Os03g0845000 protein (OSJNBa0032G11.22), Oryza sativa

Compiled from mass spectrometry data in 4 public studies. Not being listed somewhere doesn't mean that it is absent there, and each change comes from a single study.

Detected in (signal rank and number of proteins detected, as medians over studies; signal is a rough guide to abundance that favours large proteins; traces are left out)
  leaf: #1700 of 7800 (3 studies, 1200 to 2800)
  seedling: #2000 of 4200 (1 study)
  seed: #3600 of 6000 (1 study)

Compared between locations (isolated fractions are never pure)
  seed vs leaf [Oryza sativa]: 3.1× lower (n=3)